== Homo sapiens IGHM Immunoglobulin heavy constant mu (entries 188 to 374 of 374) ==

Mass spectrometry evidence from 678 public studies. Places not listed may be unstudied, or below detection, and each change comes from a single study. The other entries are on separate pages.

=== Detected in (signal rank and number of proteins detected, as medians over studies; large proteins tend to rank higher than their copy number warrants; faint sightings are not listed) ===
left ventricle myocardium  no. 790 of 2700 (3 studies, 440 to 1200)
left ventricle  no. 1200 of 5300 (4 studies, 870 to 1300)
type 1 skeletal muscle fibers  no. 700 of 1900 (1 study)
colorectal adenoma  no. 1200 of 5200 (2 studies, 520 to 1800)
type 2 skeletal muscle fibers  no. 710 of 1900 (1 study)
lung adenocarcinoma  no. 1100 of 4800 (2 studies, 330 to 2000)
brainstem  no. 1100 of 4000 (1 study)
ileal surface epithelium  no. 570 of 1100 (1 study)
skeletal muscle  no. 840 of 2300 (14 studies, middle half 500 to 1000)
skeletal muscle fibers  no. 780 of 2000 (5 studies, 380 to 1200)
blood platelets  no. 1000 of 3200 (3 studies, 780 to 1100)
cerebellum  no. 1100 of 3700 (4 studies, 750 to 2100)
myocardium  no. 990 of 2800 (1 study)
cerebral cortex  no. 1400 of 5500 (4 studies, 820 to 2000)
blood neutrophils  no. 1000 of 2800 (5 studies, 98 to 2300)
placenta  no. 760 of 1600 (3 studies, 420 to 920)
substantia nigra  no. 1400 of 5000 (2 studies, 1000 to 1700)
heart  no. 1300 of 4200 (3 studies, 670 to 1700)
premotor cortex  no. 1200 of 3700 (1 study)
olfactory bulb  no. 1100 of 3000 (2 studies, 830 to 1400)
anus  no. 1100 of 2600 (1 study)
prefrontal cortex  no. 1500 of 5100 (2 studies, 680 to 2300)
small airway  no. 1100 of 2600 (1 study)
glioblastoma tumor  no. 1200 of 3100 (1 study)
exocrine pancreas  no. 1800 of 6700 (1 study)
esophageal epithelium  no. 1100 of 2500 (1 study)
lung airway cells  no. 880 of 1500 (1 study)
white matter  no. 1800 of 5200 (2 studies, 1400 to 2200)
motor cortex  no. 1400 of 3000 (1 study)
pancreatic islets  no. 1800 of 5200 (2 studies, 550 to 3100)
iris  no. 1300 of 2800 (1 study)
right ventricle myocardium  no. 1300 of 2600 (1 study)
neutrophils  no. 1700 of 4100 (2 studies, 1600 to 1700)
bone marrow plasma cells  no. 1900 of 4900 (2 studies, 1800 to 1900)
dorsolateral prefrontal cortex  no. 1400 of 2800 (1 study)
frontal cortex  no. 1800 of 4100 (3 studies, 1300 to 1800)
hippocampus  no. 1800 of 4200 (3 studies, 1300 to 2400)
kidney tubules  no. 2100 of 5000 (1 study)
placental villi (Homo sapiens with Zika virus)  no. 1700 of 3200 (1 study)
placental villi  no. 1700 of 3200 (1 study)
CA1 region of hippocampus  no. 2300 of 5300 (1 study)
acute myeloid leukemia cells  no. 2100 of 4300 (1 study)
exocrine pancreas parenchyma  no. 1600 of 2500 (1 study)
interventricular septum  no. 2500 of 5400 (1 study)
perirhinal cortex  no. 2500 of 4900 (1 study)
sensorimotor cortex  no. 2000 of 3200 (1 study)
hepatocytes  no. 2600 of 5200 (2 studies, 2500 to 2800)
middle temporal gyrus  no. 2100 of 3200 (1 study)
memory T cells  no. 2800 of 5500 (1 study)
Purkinje cells  no. 2300 of 3400 (1 study)
temporal cortex  no. 3100 of 4800 (2 studies, 2900 to 3300)
T cells  no. 3400 of 5100 (1 study)
jejunal enterocytes  no. 4100 of 6200 (1 study)
mobilized peripheral blood CD34+ cells  no. 4900 of 8300 (1 study)

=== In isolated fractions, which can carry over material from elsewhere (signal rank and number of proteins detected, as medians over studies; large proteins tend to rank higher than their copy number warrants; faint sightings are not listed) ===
bone marrow, extracellular vesicles  no. 1 of 950 (1 study)
breast adipose tissue, extracellular vesicles  no. 13 of 2300 (1 study)
blood serum, IgA1 immune complex fraction  no. 2 of 45 (1 study)
blood serum, pH 7 detergent phase fraction  no. 4 of 170 (1 study)
blood plasma, extracellular vesicles  no. 8 of 690 (18 studies, middle half 6 to 22)
blood serum, pH 3 detergent phase fraction  no. 5 of 140 (1 study)
cerebrospinal fluid, extracellular vesicles  no. 16 of 1300 (1 study)
blood plasma, extracellular vesicles (Homo sapiens with Leishmania infantum)  no. 8 of 300 (1 study)
saliva, extracellular vesicles  no. 12 of 660 (3 studies, 9 to 78)
blood serum, pH 11 detergent phase fraction  no. 7 of 160 (1 study)
blood serum, extracellular vesicles (Homo sapiens with Mycobacterium tuberculosis)  no. 11 of 390 (1 study)
blood plasma, extracellular vesicles (Homo sapiens with Mycobacterium tuberculosis)  no. 7 of 140 (1 study)
ascites, extracellular vesicles  no. 24 of 1600 (2 studies, 8 to 40)
leukocyte- and platelet-rich fibrin, culture medium  no. 18 of 900 (1 study)
blood serum, extracellular vesicles  no. 15 of 580 (2 studies, 9 to 21)
ascites, soluble fraction  no. 16 of 380 (1 study)
atherosclerotic plaque, culture medium  no. 20 of 470 (1 study)
lung, extracellular vesicles  no. 41 of 1800 (1 study)
blood serum, polymeric IgA1 fraction  no. 7 of 36 (1 study)
platelet-rich fibrin bioink secretome, secretome  no. 14 of 130 (1 study)
kidney machine perfusate, depleted of abundant proteins  no. 33 of 600 (1 study)
dermis, salt-extractable matrix  no. 36 of 640 (1 study)
metastatic melanoma tissue, extracellular vesicles  no. 120 of 6000 (1 study)
Brodmann area 39 cortex, sarkosyl-insoluble fraction  no. 53 of 1200 (1 study)
skin, cellular extract  no. 60 of 1500 (1 study)
aorta, heparin cation exchange peak  no. 69 of 1900 (1 study)
hemodialysis filter membrane eluate, eluate  no. 53 of 1000 (1 study)
pericardial fluid, depleted of abundant proteins  no. 32 of 380 (1 study)
carotid atherosclerotic plaque, extracellular vesicles  no. 56 of 980 (2 studies, 42 to 69)
angular gyrus, sarkosyl-insoluble fraction  no. 170 of 7500 (1 study)
bronchoalveolar lavage fluid, depleted of abundant proteins  no. 71 of 1200 (2 studies, 47 to 95)
milk, extracellular vesicles  no. 25 of 140 (1 study)
blood plasma, perchloric acid-soluble fraction  no. 57 of 660 (1 study)
cerebral cortex, microvessels  no. 180 of 6100 (1 study)
salivary pellicle, 3-min pellicle  no. 52 of 350 (1 study)
lung, insoluble fraction  no. 100 of 1400 (1 study)
gastric mucus, mucus  no. 88 of 970 (1 study)
aortic valve, core matrisome extract  no. 77 of 740 (1 study)
blood plasma, depleted of abundant proteins  no. 68 of 540 (31 studies, middle half 28 to 110)
blood serum, depleted of abundant proteins  no. 62 of 440 (16 studies, middle half 52 to 86)
blood serum, pH 7 aqueous phase fraction  no. 40 of 170 (1 study)
blood serum, pH 3 aqueous phase fraction  no. 36 of 130 (1 study)
activated naive B cells, organelles  no. 71 of 470 (1 study)
blood plasma, bead-enriched proteins  no. 52 of 240 (1 study)
omentum, extracellular matrix  no. 93 of 730 (1 study)
ascites, depleted of abundant proteins  no. 74 of 420 (1 study)
breast, extracellular matrix  no. 86 of 540 (1 study)
palmar fascia, decellularized extracellular matrix  no. 81 of 430 (1 study)
urine, extracellular vesicles  no. 130 of 960 (11 studies, middle half 86 to 220)
placenta, extracellular matrix  no. 140 of 1100 (1 study)
wound fluid, peptide fraction (<30 kDa filtrate)  no. 130 of 840 (1 study)
cerebrospinal fluid, bead-enriched fraction  no. 140 of 880 (1 study)
aorta, anion exchange late peak  no. 210 of 1200 (1 study)
aortic valve, extracellular vesicles  no. 180 of 900 (1 study)
white matter, extracellular vesicles  no. 360 of 3500 (1 study)
endometrial tumor, extracellular vesicles  no. 200 of 900 (1 study)
stomach, ultrafiltrate below 10 kDa  no. 280 of 1700 (1 study)
wastewater, soluble fraction (Homo sapiens with Sus scrofa with Gallus gallus with Bos taurus with Rattus norvegicus with Mus musculus)  no. 180 of 620 (1 study)
frontal cortex, high-speed pellet  no. 240 of 1100 (1 study)
aorta, whole extract  no. 270 of 1200 (1 study)
glomerulus, cellular fraction  no. 390 of 2300 (1 study)
liver, microsomes  no. 550 of 3800 (1 study)
brain, sarkosyl-insoluble fraction  no. 510 of 2500 (1 study)
kidney tubulointerstitium, cellular fraction  no. 480 of 2000 (1 study)
plasma cells, cell surface  no. 690 of 3500 (1 study)
spinal cord, synaptoneurosomes  no. 1200 of 5500 (1 study)
liver, low-speed pellet  no. 1100 of 3600 (1 study)
retina, lysis buffer extract  no. 1200 of 4400 (1 study)

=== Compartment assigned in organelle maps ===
nucleus (UniProt gives secreted and cell membrane)  NCI-H2009 cells

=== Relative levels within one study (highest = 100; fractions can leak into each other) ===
white adipose tissue 100, stromal vascular fraction 17
fractions of blood serum: IgA1 immune complex fraction 100, polymeric IgA1 fraction 28
fractions of blood plasma: extracellular vesicles 100, whole 27, depleted of abundant proteins 4
gastric tumor stroma 100, gastric tumor tissue immune cells 54, gastric tumor tissue 21
blood plasma 100, dermal interstitial fluid 42, red blood cells 1
fractions of aorta: anion exchange late peak 100, whole extract 73, anion exchange early peak 33
fractions of aorta: heparin cation exchange peak 100, anion exchange late peak 36, whole extract 29

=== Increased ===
term vs second trimester gestation, in extracellular vesicles isolated from human amniotic fluid: 21-fold (n=6)
Crohn's disease affected area vs control, in ascending colon biopsies from pediatric patients: 2.1-fold (n=32)
0.1% blood spike-in vs no blood, in cerebrospinal fluid from human donors: 6.4-fold (n=4)
1% blood spike-in vs no blood, in cerebrospinal fluid from human donors: 34-fold (n=4)
96 h after BCR stimulation vs before stimulation, in primary chronic lymphocytic leukemia B cells from peripheral blood of patients, cultured ex vivo: 2.7-fold (n=6)
inflamed Crohn's disease vs non-IBD control, in colon mucosa from surgical resections of humans: 6-fold (n=8)
toxic epidermal necrolysis vs healthy skin, in pan-cytokeratin-positive keratinocytes laser-microdissected from FFPE skin biopsies of people: 3.8-fold (n=5)
Barrett's esophagus vs normal esophagus, in esophageal biopsies from humans: 4.1-fold (n=5)
ulcer edge vs paired non-involved tissue, in ileal biopsies from patients with Crohn's disease: 1.5-fold (n=8)
aneurysm tissue without thrombus vs control aorta, in infrarenal abdominal aorta tissue from human adults: 4.6-fold (n=5)
Crohn's disease vs healthy control, in intestinal biopsies (ileum or colon) from newly diagnosed, treatment-naive patients and healthy controls: 4.3-fold (n=67)
blood frozen at -80 °C for 21 days vs fresh, ghosts, in hemoglobin-depleted erythrocyte ghosts from human donor blood: 9.9-fold (n=3)
blood frozen at -80 °C for 21 days vs fresh, extruded vesicles, in erythrocyte membrane vesicles extruded from ghosts of human donor erythrocytes: 6.8-fold (n=3)
pasteurization (65 C, 30 min) vs non-processed, in stimulated whole saliva pooled from healthy adult volunteers: 2.8-fold (n=3)
2 days after wounding vs 1 day after wounding, in full-thickness skin biopsies from leg wounds of healthy older adults: 1.5-fold (n=14)
7 days after wounding vs 1 day after wounding, in full-thickness skin biopsies from leg wounds of healthy older adults: 1.8-fold (n=14)
CKD stage 3 vs healthy controls, in urine of adult people: 3.4-fold (n=6)
CKD stage 5 vs CKD stage 1, in urine of adult people: 1.8-fold (n=9)
recipients 4 weeks after transplantation vs donors before transplantation, in urine of people in living kidney transplantation: 2.5-fold (n=23)
reconditioning with whole blood vs decellularized, in tissue-engineered human veins: 4.8-fold (n=15)

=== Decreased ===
adrenocortical tumour vs normal adrenal tissue, in adrenal gland tissue from children: 2.7-fold (n=32)
MIS-C acute stage vs febrile viral infection, in blood plasma of children: 1.5-fold (n=16)
7 days storage vs immediate processing, citrate tube, in large extracellular vesicles isolated from blood plasma of healthy adults: 4.2-fold (n=3)
gastric carcinoma after surgery vs healthy controls, in low molecular weight protein fraction of human serum: 3.2-fold (n=13)
multiple myeloma vs healthy control, in human blood serum: 2.3-fold (n=5)
triple-negative breast tumor vs matched adjacent non-tumor tissue, in surgically resected breast tissue from patients with triple-negative breast cancer: 5.8-fold (n=9)
development group (neonates and infants) vs children and adults, in brain microvessels isolated from post-mortem human cortex: 6.6-fold (n=10)
7 h after BCR stimulation vs before stimulation, in primary chronic lymphocytic leukemia B cells from peripheral blood of patients, cultured ex vivo: 1.6-fold (n=6)
12 h after BCR stimulation vs before stimulation, in primary chronic lymphocytic leukemia B cells from peripheral blood of patients, cultured ex vivo: 2.8-fold (n=6)
24 h after BCR stimulation vs before stimulation, in primary chronic lymphocytic leukemia B cells from peripheral blood of patients, cultured ex vivo: 4.1-fold (n=6)
primary colorectal cancer tumour vs normal colon tissue, in formalin-fixed paraffin-embedded tissue from colorectal cancer patients: 1.8-fold (n=16)
primary colorectal carcinoma vs normal adjacent mucosa, in colon tissue of patients with metastatic colorectal cancer: 5.5-fold (n=4)
colorectal cancer tumor vs adjacent normal tissue, in colon tissue from colorectal cancer patients: 1.6-fold (n=45)
colorectal adenocarcinoma vs matched benign colonic mucosa, in colorectal adenocarcinoma tissue of colorectal cancer patients vs colonic mucosa of colorectal cancer patients: 1.9-fold (n=15)
normal human serum vs heat-inactivated human serum, in purified Chlamydia trachomatis L2 elementary bodies after incubation with human serum: 6-fold (n=3)
hepatocellular carcinoma tumor vs adjacent non-tumor tissue, in liver tissue from patients with hepatocellular carcinoma: 2-fold (n=124)
hepatocellular carcinoma vs intrahepatic cholangiocarcinoma on normal liver, in fresh-frozen tumour tissue from patients with liver or bile duct cancers: 5.3-fold (n=6)
hepatocellular carcinoma tumor vs adjacent non-tumorous liver, in immune cell-depleted cell pellets (tumor, hepatocyte and stromal cells) from liver tissue of patients with hepatocellular carcinoma: 1.6-fold (n=29)
abrocitinib 4 weeks vs before treatment, lesional skin, in skin tape strips from adults with moderate-to-severe atopic dermatitis, abrocitinib arm: 2.6-fold (n=11)

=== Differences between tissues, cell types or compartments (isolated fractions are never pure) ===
primary adipocytes vs stromal vascular fraction, in Homo sapiens: 2.5-fold lower (n=7)
anion exchange early peak vs protein extract, in guanidine-HCl extracts of thoracic aortic aneurysm tissue from patients: 2.2-fold lower (n=3)
anion exchange late peak vs early peak, in guanidine-HCl extracts of thoracic aortic aneurysm tissue from patients: 3.2-fold higher (n=3)
heparin cation exchange peak vs protein extract, in guanidine-HCl extracts of thoracic aortic aneurysm tissue from patients: 3.3-fold higher (n=4)
extracellular vesicles vs neat plasma, in Homo sapiens blood plasma: 9.3-fold higher (n=2, technical repeats)
IgA1 immune complex fraction vs monomeric IgA1 fraction, in Homo sapiens blood serum: 670-fold higher (n=11)
polymeric IgA1 fraction vs monomeric IgA1 fraction, in Homo sapiens blood serum: 200-fold higher (n=9)
density fraction 4 (endo-lysosomal-enriched EVs) vs fraction 1 (plasma membrane-enriched EVs), in extracellular vesicles isolated by density gradient from postmortem brain tissue of individuals with Alzheimer's disease: 1.6-fold lower (n=8)
immune-enriched vs tumor-enriched cellular neighborhood, in archival FFPE triple-negative breast cancer tissue, laser-microdissected cellular neighborhoods: 5.1-fold higher (n=4)
isolated cerebral vessels vs bulk cortical tissue, in cortical brain tissue of healthy adult humans: 2.3-fold higher (n=4)
extracellular vesicles vs input CSF, in Homo sapiens cerebrospinal fluid: 32-fold higher (n=2, technical repeats)
cerebrospinal fluid vs blood plasma, medulloblastoma patients, in Homo sapiens extracellular vesicles: 8.2-fold lower (n=3)
dermal interstitial fluid vs blood plasma, in Homo sapiens: 2.1-fold lower (n=5)
tumor cell regions vs cancer-associated fibroblast regions, in Homo sapiens: 4.7-fold lower (n=3)
islets vs exocrine tissue, non-pregnant, in Homo sapiens: 1.8-fold lower (n=6)
stroma vs tumor epithelium, in Homo sapiens: 7.2-fold higher (n=15)
red blood cells vs dermal interstitial fluid, in Homo sapiens: 120-fold lower (n=5)
whole adipose tissue vs stromal vascular fraction, in Homo sapiens: 5.2-fold higher (n=7)